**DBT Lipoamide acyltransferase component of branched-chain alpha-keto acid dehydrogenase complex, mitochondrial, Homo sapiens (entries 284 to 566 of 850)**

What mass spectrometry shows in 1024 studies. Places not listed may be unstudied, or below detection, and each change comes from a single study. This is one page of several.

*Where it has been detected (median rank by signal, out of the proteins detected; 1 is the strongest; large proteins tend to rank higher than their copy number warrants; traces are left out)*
  MEG-01 cells [#2400 of 7300 (2 studies, 1700 to 3100)]
  colorectal cancer organoids [#2200 of 6300 (2 studies, 1700 to 2800)]
  293T cells [#2400 of 7600 (1 study)]
  AC16 cells (Homo sapiens with Severe acute respiratory syndrome coronavirus 2) [#1900 of 4400 (1 study)]
  Calu-3 cells [#2400 of 7400 (2 studies, 1600 to 3300)]
  substantia nigra [#2000 of 5000 (2 studies)]
  iPSC-derived microglia [#2300 of 6500 (3 studies, 1300 to 2300)]
  VM-Cub-1 cells [#1400 of 2400 (1 study)]
  lentoid bodies [#2700 of 8700 (1 study)]
  SUM159PT cells [#2100 of 5600 (3 studies, 2100 to 3100)]
  thyroid [#1300 of 2000 (2 studies)]
  skin [#2000 of 4700 (5 studies, 1400 to 3000)]
  OKF6/TERT1 cells [#1800 of 4100 (1 study)]
  patient-derived tumoroids [#2300 of 6600 (1 study)]
  temporal lobe [#1800 of 3800 (1 study)]
  naive T cells [#2100 of 5400 (1 study)]
  hepatic stellate cells [#2300 of 6400 (1 study)]
  colon [#1900 of 4400 (6 studies, 1200 to 3000)]
  bone marrow mesenchymal stromal cells [#2000 of 4800 (2 studies, 1800 to 2200)]
  293T cells (Homo sapiens with Severe acute respiratory syndrome coronavirus 2) [#2500 of 7600 (1 study)]
  NCH82 cells [#1500 of 2600 (1 study)]
  Calu-3 cells (Homo sapiens with Severe acute respiratory syndrome coronavirus 2) [#2500 of 7400 (3 studies, 1800 to 3300)]
  NB1 cells [#2700 of 8300 (2 studies, 2500 to 2800)]
  glioblastoma stem cells [#1400 of 2500 (1 study)]
  WaGa cells (Homo sapiens with Merkel cell polyomavirus) [#1900 of 4200 (1 study)]
  high-grade glioma [#2000 of 4600 (1 study)]
  MKL-1 cells (Homo sapiens with Merkel cell polyomavirus) [#1800 of 3900 (1 study)]
  GAMG cells [#2400 of 7000 (2 studies, 1600 to 3300)]
  peripheral blood leukemia cells [#2200 of 5600 (3 studies, 1500 to 2200)]
  OV81.2 cells [#2500 of 7200 (1 study)]
  skin-derived mast cells [#1900 of 4100 (1 study)]
  kidney organoids [#1900 of 4200 (1 study)]
  iPSC-derived midbrain dopaminergic neurons [#2400 of 6800 (2 studies, 2300 to 2600)]
  honeycomb cyst airway [#1800 of 3500 (1 study)]
  neural stem cell spheroids [#1500 of 2600 (1 study)]
  1411H cells [#1300 of 2100 (1 study)]
  MCF7 and T47D cells [#2500 of 7400 (1 study)]
  brain organoids (Homo sapiens with Oropouche virus) [#2100 of 5200 (1 study)]
  HEK293 cells [#2400 of 6800 (36 studies, middle half 2000 to 3100)]
  A2780 cells [#2300 of 6100 (4 studies, 1200 to 3200)]
  glioblastoma cells [#2400 of 6800 (4 studies, 1700 to 4400)]
  MAST109 cells [#2800 of 8700 (1 study)]
  iPSC-derived podocytes [#1700 of 3400 (1 study)]
  placental villi (Homo sapiens with Zika virus) [#1700 of 3200 (1 study)]
  liver endothelial cells [#2800 of 8400 (1 study)]
  differentiated neural progenitor cells [#2300 of 5900 (1 study)]
  H441 cells [#2600 of 7600 (3 studies, 1600 to 2600)]
  CD4+ CAR-T cells [#2200 of 5100 (1 study)]
  cardiac microtissues [#1600 of 2800 (1 study)]
  memory T cells [#2200 of 5500 (1 study)]
  glioblastoma tumor [#1700 of 3100 (1 study)]
  iPS cells [#1900 of 3800 (4 studies, 1600 to 3500)]
  dermal fibroblasts [#2300 of 5800 (6 studies, 1100 to 4300)]
  conventional CD4+ T cells [#1700 of 3000 (1 study)]
  H1299 cells [#2600 of 7300 (3 studies, 2100 to 5200)]
  iPSC-derived macrophages [#2000 of 4500 (4 studies, 1100 to 2900)]
  U-937 cells [#2400 of 6100 (4 studies, 2100 to 3900)]
  Mast97 cells [#2800 of 8700 (1 study)]
  SCaBER cells [#2200 of 5400 (1 study)]
  fibroblasts [#2600 of 7000 (4 studies, 1800 to 3500)]
  MRC-5 cells (Homo sapiens with Simian adenovirus Y25 with Severe acute respiratory syndrome coronavirus 2) [#2400 of 5900 (1 study)]
  AGS cells [#2200 of 5300 (3 studies, 1800 to 3200)]
  MRC-5 cells [#2400 of 5900 (1 study)]
  alveolar type 2 epithelial cells [#1600 of 2600 (1 study)]
  T2 cells [#2100 of 4700 (1 study)]
  BT40 cells [#2100 of 4600 (1 study)]
  HL-60 cells [#2300 of 5500 (2 studies, 1900 to 2700)]
  T24 cells [#2700 of 7700 (2 studies, 2600 to 2800)]
  CHLA-266 cells [#1600 of 2700 (1 study)]
  lung [#2100 of 4700 (7 studies, 1600 to 2700)]
  exocrine pancreas parenchyma [#1500 of 2500 (1 study)]
  LPS141 cells [#2500 of 6600 (1 study)]
  THP-1 cells (Homo sapiens with Semliki Forest virus) [#2200 of 4900 (1 study)]
  HepG2 cells [#2600 of 7000 (16 studies, middle half 2100 to 3000)]
  placental villi [#1800 of 3200 (1 study)]
  limbal epithelial stem cells [#2000 of 4100 (1 study)]
  HT-29 cells [#2700 of 7500 (5 studies, 1600 to 4200)]
  A673 cells [#2400 of 5900 (2 studies)]
  SNU-C5 cells (Homo sapiens with Escherichia coli) [#3000 of 9100 (1 study)]
  HEK293T cells [#2500 of 6200 (31 studies, middle half 1900 to 3200)]
  HEK293 Flp-In cells [#2900 of 8400 (1 study)]
  soleus muscle [#2200 of 4700 (2 studies, 700 to 3600)]
  colon mucosa [#1900 of 3700 (4 studies, 1600 to 2100)]
  aortic endothelial cells [#2900 of 8600 (1 study)]
  peripheral blood AML blasts [#2400 of 5500 (1 study)]
  HSMM-C3 cells [#2000 of 4100 (1 study)]
  blood outgrowth endothelial cells [#2900 of 8300 (1 study)]
  anterior lens capsule [#2400 of 5500 (1 study)]
  monocyte-derived macrophages [#2400 of 5700 (7 studies, 1500 to 3300)]
  iPSC-derived myoblasts [#2400 of 5700 (1 study)]
  QH cells [#1900 of 3500 (1 study)]
  MIA PaCa-2 cells [#2500 of 6100 (8 studies, middle half 2000 to 3000)]
  SH-SY5Y cells [#2800 of 7500 (11 studies, middle half 2200 to 3300)]
  SNU-C5 cells [#2900 of 8000 (1 study)]
  THP-1 cells [#2500 of 5900 (13 studies, middle half 1700 to 2800)]
  lung tumor [#2200 of 4700 (5 studies, 1600 to 2500)]
  AML cells [#2500 of 5800 (4 studies, 2200 to 2600)]
  SK-N-BE(2) cells [#2600 of 6600 (2 studies, 2600 to 2700)]
  cancer-associated fibroblasts [#2700 of 6700 (2 studies, 1700 to 3600)]
  cardiac endothelial cells [#3000 of 8400 (1 study)]
  meninges [#1800 of 3100 (1 study)]
  naive pluripotent stem cells [#2100 of 4300 (1 study)]
  oral squamous cell carcinoma [#2200 of 4600 (1 study)]
  lung endothelial cells [#3000 of 8500 (1 study)]
  SW480 cells [#2700 of 6900 (7 studies, 1600 to 3600)]
  U1 cells (Homo sapiens with Human immunodeficiency virus 1) [#2600 of 6400 (1 study)]
  kidney endothelial cells [#3000 of 8500 (1 study)]
  HAP1 cells [#2800 of 7100 (10 studies, middle half 2100 to 3200)]
  MDA-MB-231-LM2 cells [#2500 of 5600 (1 study)]
  LM3 cells [#2400 of 5300 (1 study)]
  CD8+ T cell clones [#1800 of 2800 (1 study)]
  ileum [#2000 of 3500 (1 study)]
  patient-derived glioblastoma cells [#2100 of 4100 (1 study)]
  perirhinal cortex [#2300 of 4900 (1 study)]
  skin fibroblasts [#2200 of 4400 (5 studies, 1900 to 3000)]
  urinary bladder [#2200 of 4600 (1 study)]
  CD3+ T cells [#1900 of 3100 (1 study)]
  platelets [#2000 of 3500 (4 studies, 1500 to 2200)]
  regulatory T cells [#1900 of 3100 (1 study)]
  Capan-2 cells [#2300 of 4900 (1 study)]
  ReN-derived astrocytes [#1600 of 2300 (1 study)]
  diffuse intrinsic pontine glioma cells [#1900 of 3300 (1 study)]
  HGEK-16 gingival keratinocytes (Homo sapiens with Aggregatibacter actinomycetemcomitans) [#1900 of 3300 (1 study)]
  AML blasts [#2600 of 5800 (2 studies, 2200 to 2900)]
  PSN1 cells [#3200 of 8900 (1 study)]
  PNT1A cells [#2500 of 5300 (1 study)]
  brainstem organoids [#1900 of 3000 (1 study)]
  HGEK-16 gingival keratinocytes (Homo sapiens with Aggregatibacter aphrophilus) [#2000 of 3300 (1 study)]
  U2OS cells [#2800 of 6700 (12 studies, middle half 2000 to 3200)]
  low-grade serous ovarian cancer cells [#2000 of 3400 (1 study)]
  colorectal tumor [#2400 of 5100 (4 studies, 1800 to 3000)]
  HFFF-TERT fibroblasts [#2800 of 6900 (2 studies, 2700 to 3000)]
  SD-1 cells [#2600 of 5700 (1 study)]
  cultured cancer cells [#3100 of 8300 (1 study)]
  MDA-MB-231 cells [#2600 of 5700 (20 studies, middle half 1800 to 3300)]
  HUVEC [#3000 of 7500 (4 studies, 1900 to 3400)]
  NIH:OVCAR-3 cells [#2400 of 4900 (1 study)]
  A375 cells [#2700 of 6000 (9 studies, middle half 2000 to 3400)]
  HFFF-TERT fibroblasts (Homo sapiens with Vaccinia virus) [#2900 of 6900 (2 studies, 2800 to 3000)]
  Jurkat cells [#2800 of 6500 (14 studies, middle half 2500 to 3200)]
  hESC-derived organoids [#2900 of 7200 (1 study)]
  mammary epithelial and breast cancer cell lines [#2300 of 4300 (1 study)]
  MOLM-13 cells [#3000 of 7600 (2 studies, 2900 to 3200)]
  THP-1 cells (Homo sapiens with Mycobacterium marinum) [#1900 of 3100 (1 study)]
  U-87 MG cells [#3100 of 7900 (2 studies, 3000 to 3100)]
  stem cell-derived cerebral organoids [#2600 of 5600 (1 study)]
  MV4-11 cells [#2900 of 7000 (4 studies, 2200 to 3700)]
  SK-N-SH cells (Homo sapiens with Severe acute respiratory syndrome coronavirus 2) [#2400 of 4600 (1 study)]
  SKOV3-IP1 cells [#2800 of 6300 (1 study)]
  MEL202 R625G-DEG cells [#3100 of 7900 (1 study)]
  T-REx-293 cells [#3000 of 7100 (2 studies, 2600 to 3300)]
  HMy2.C1R cells [#3100 of 7700 (1 study)]
  ML-2 cells [#2700 of 5800 (1 study)]
  1321N1 cells [#3700 of 11000 (1 study)]
  OCI-AML3 cells [#2500 of 5200 (2 studies, 2100 to 3000)]
  liver metastasis [#3000 of 7000 (1 study)]
  K562 cells [#2900 of 6500 (18 studies, middle half 2500 to 3300)]
  CD4+ T cells [#3100 of 7700 (2 studies, 2300 to 3900)]
  Caco-2 cells (Homo sapiens with Severe acute respiratory syndrome coronavirus 2) [#2600 of 5200 (3 studies, 2200 to 2600)]
  HCT116 cells [#2800 of 6100 (22 studies, middle half 2200 to 3200)]
  MCF-7 cells [#2900 of 6500 (18 studies, middle half 2200 to 3300)]
  EOL-1 cells [#2700 of 5900 (1 study)]
  germinal vesicle oocytes [#2800 of 6000 (1 study)]
  mesangial cells [#3000 of 6800 (1 study)]
  SK-N-SH cells [#2100 of 3300 (1 study)]
  endothelial colony forming cells [#3300 of 8300 (1 study)]
  KGN cells [#2400 of 4600 (2 studies, 2400 to 2500)]
  N/TERT keratinocytes [#2500 of 4700 (1 study)]
  MM.1S cells [#2800 of 5900 (7 studies, 1600 to 3500)]
  foreskin fibroblasts [#3100 of 7200 (1 study)]
  BLM cells [#3200 of 7700 (1 study)]
  motor cortex [#2000 of 3000 (1 study)]
  A549 cells [#2900 of 6500 (18 studies, middle half 2500 to 3700)]
  microglia [#3100 of 7200 (1 study)]
  colorectal adenoma [#2600 of 5200 (2 studies, 2100 to 3100)]
  NCI-H1975 cells [#3200 of 7900 (1 study)]
  HPAF-II cells [#2600 of 4900 (1 study)]
  DKFZ-BT40 cells [#2800 of 5600 (1 study)]
  iPSC-derived neuronal cells [#3200 of 7600 (1 study)]
  TEX cells [#3000 of 6800 (1 study)]
  NCI-H292 cells [#2800 of 6000 (1 study)]
  C3A cells [#2200 of 3400 (1 study)]
  CaOV3 cells [#2600 of 5000 (1 study)]
  NCI-H2030 cells [#2800 of 5600 (2 studies, 2500 to 3100)]
  SET-2 cells [#2800 of 5900 (1 study)]
  Ewing sarcoma cells [#3200 of 7300 (1 study)]
  brain endothelial cells [#3400 of 8500 (1 study)]
  aortic smooth muscle cells [#2700 of 5300 (1 study)]
  UT-7 cells [#2800 of 5900 (1 study)]
  A549-hACE2 cells [#3000 of 6700 (1 study)]
  blastocyst [#2800 of 5800 (1 study)]
  Hep3B2.1-7 cells [#3000 of 6600 (1 study)]
  skeletal muscle myotubes [#2200 of 3400 (2 studies, 2000 to 2400)]
  HFF-1 cells (Homo sapiens with Human betaherpesvirus 5) [#2700 of 5100 (1 study)]
  pluripotent stem cell-derived neurons [#2400 of 4100 (1 study)]
  olfactory neuroepithelial cells [#2000 of 2900 (1 study)]
  HGEK-16 gingival keratinocytes [#2100 of 3100 (1 study)]
  HFF-1 cells [#3200 of 7200 (2 studies, 2900 to 3400)]
  SEM cells [#3400 of 8100 (1 study)]
  CD8+ CAR-T cells [#3000 of 6400 (1 study)]
  glioblastoma primary cells [#2100 of 3200 (1 study)]
  neural stem cells [#3500 of 8400 (2 studies, 2900 to 4000)]
  H4 cells [#2700 of 5100 (1 study)]
  A549-hACE2 cells (Homo sapiens with Severe acute respiratory syndrome coronavirus 2) [#3100 of 6700 (1 study)]
  OMM2.3 cells [#2200 of 3300 (1 study)]
  mature monocyte-derived dendritic cells [#2300 of 3800 (1 study)]
  HGEK-16 gingival keratinocytes (Homo sapiens with Aggregatibacter aphrophilus with Aggregatibacter actinomycetemcomitans) [#2200 of 3300 (1 study)]
  liver sinusoidal endothelial cells [#3100 of 6800 (1 study)]
  peripheral blood leukocytes [#2400 of 4100 (1 study)]
  HPNE cells [#2700 of 4900 (1 study)]
  femoral artery [#2300 of 3600 (1 study)]
  3D bone model [#2200 of 3300 (1 study)]
  OE33 cells [#2300 of 3700 (1 study)]
  Huh7 xenograft tumor (Homo sapiens with Mus musculus) [#2500 of 4400 (1 study)]
  pluripotent stem cells [#2900 of 5600 (1 study)]
  DLD-1 cells [#2900 of 5600 (6 studies, 1700 to 3500)]
  ARPE-19 cells [#3100 of 6600 (2 studies)]
  iPSC-derived cardiomyocyte differentiation culture [#2500 of 4400 (1 study)]
  ES-2 cells [#2700 of 4800 (1 study)]
  intermediate monocytes [#2500 of 4100 (1 study)]
  CuFi-5 cells [#2300 of 3700 (1 study)]
  olfactory mucosa [#2200 of 3300 (1 study)]
  BeWo b30 cells [#2400 of 4000 (1 study)]
  bladder cancer cell lines [#2700 of 4900 (1 study)]
  MOLT-4 cells [#2900 of 5600 (2 studies, 2400 to 3400)]
  glioma stem cells [#3600 of 8500 (2 studies, 3500 to 3600)]
  IGROV1 cells [#2800 of 5200 (1 study)]
  AC16 cells [#3100 of 6500 (2 studies, 3000 to 3200)]
  pleura [#2900 of 5500 (1 study)]
  HEL92.1.7 cells [#3000 of 5800 (1 study)]
  SK-N-SH cells (Homo sapiens with West Nile virus) [#2200 of 3200 (1 study)]
  monocyte-derived mature dendritic cells (Homo sapiens with Human alphaherpesvirus 2) [#2500 of 3900 (1 study)]
  CD34+ bone marrow cells [#2500 of 4100 (1 study)]
  monocyte-derived mature dendritic cells [#2500 of 3900 (1 study)]
  SK-N-BE(2) cells (Homo sapiens with Human alphaherpesvirus 3) [#3000 of 5600 (1 study)]
  OMM2.5 cells [#2300 of 3400 (1 study)]
  lung adenocarcinoma cells [#3400 of 7100 (2 studies, 1600 to 5100)]
  Expi293F cells [#2300 of 3400 (1 study)]
  TT cells [#3600 of 8100 (1 study)]
  ERα-CALUX cells [#2800 of 4700 (1 study)]
  RS4;11 cells [#3100 of 5800 (1 study)]
  skull [#2600 of 4200 (2 studies, 2100 to 3100)]
  PLB-985 cells [#3100 of 5900 (1 study)]
  lymphoblastoid cells [#2400 of 3600 (2 studies, 1700 to 3100)]
  SK-MEL-147 cells [#3600 of 8000 (1 study)]
  IMR-90 cells [#3500 of 7500 (1 study)]
  MUTZ-3 cells [#2600 of 4200 (1 study)]
  OCI-AML2 cells [#2900 of 5200 (2 studies, 2400 to 3500)]
  vertebra bone marrow [#3000 of 5400 (1 study)]
  HEL cells [#3000 of 5500 (1 study)]
  A1847 cells [#2700 of 4400 (1 study)]
  NB4 cells [#2800 of 4900 (2 studies, 2700 to 3000)]
  meibomian gland carcinoma cells [#2500 of 3800 (1 study)]
  pelvis [#3000 of 5400 (1 study)]
  451Lu cells [#2600 of 4000 (1 study)]
  monocyte-derived mature dendritic cells (Homo sapiens with Human alphaherpesvirus 1) [#2600 of 3900 (1 study)]
  A549 cells (Homo sapiens with Severe acute respiratory syndrome coronavirus 2) [#3200 of 6000 (2 studies, 2700 to 3600)]
  SK-MEL-2 cells [#3300 of 6600 (1 study)]
  sperm [#2900 of 5000 (3 studies, 2900 to 3000)]
  colon cancer cells [#3200 of 6100 (1 study)]
  A549 cells (Homo sapiens with Simian adenovirus Y25 with Severe acute respiratory syndrome coronavirus 2) [#3300 of 6400 (1 study)]
  neuroblastoma cells [#2600 of 3800 (1 study)]
  myotubes [#2500 of 3700 (2 studies, 1800 to 3300)]
  Kasumi-1 cells [#3000 of 5200 (2 studies, 2900 to 3100)]
  Flp-In 293 cells [#3600 of 7700 (1 study)]
  endothelial cells [#2700 of 4300 (1 study)]
  A549 cells (Homo sapiens with Human adenovirus C serotype 5) [#3100 of 5600 (1 study)]
  K029A cells [#3400 of 6600 (1 study)]
  monocytes [#2600 of 3900 (1 study)]
  SIG-M5 cells [#3200 of 5800 (1 study)]
  Burkitt lymphoma tumor [#2900 of 4900 (1 study)]
  jejunal mucosa [#3400 of 6400 (1 study)]
  coronary artery smooth muscle cells [#2600 of 3800 (1 study)]
  fibroblasts (Homo sapiens with Murine respirovirus) [#3600 of 7300 (1 study)]
  SW1463 cells [#4000 of 8600 (1 study)]
  HD-MB03 cells [#2800 of 4300 (2 studies, 2200 to 3400)]
  skull bone marrow [#2800 of 4300 (1 study)]
  pelvis bone marrow [#3200 of 5500 (1 study)]
  SKM-1 cells [#3300 of 6000 (1 study)]
  KG-1 cells [#3400 of 6000 (1 study)]
  HBEC3-KT cells [#3000 of 4600 (1 study)]
  HFFF-TERT fibroblasts (Homo sapiens with human cytomegalovirus) [#3300 of 5800 (1 study)]
  HepAD38 cells [#2900 of 4400 (1 study)]